Chaperone protein ClpB1 (PF3D7_0816600), Plasmodium falciparum [Q8IB03]

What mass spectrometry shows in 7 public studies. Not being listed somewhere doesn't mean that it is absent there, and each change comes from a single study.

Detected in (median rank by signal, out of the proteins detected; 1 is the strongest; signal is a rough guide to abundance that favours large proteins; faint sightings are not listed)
  gametocytes | #330 of 4300 (1 study)
  asexual blood stage (Plasmodium falciparum with Homo sapiens) | #430 of 5900 (1 study)
  cultured cells | #560 of 3500 (3 studies, 250 to 780)
  cultured cells (Plasmodium falciparum with Homo sapiens) | #490 of 2500 (1 study)
  stage V gametocytes | #1100 of 2300 (1 study)

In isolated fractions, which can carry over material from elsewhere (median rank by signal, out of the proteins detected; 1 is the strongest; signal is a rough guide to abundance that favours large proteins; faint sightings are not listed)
  gametocytes, 25-35% sucrose fraction | #470 of 1600 (1 study)
  gametocytes, 35-45% sucrose fraction | #510 of 1700 (1 study)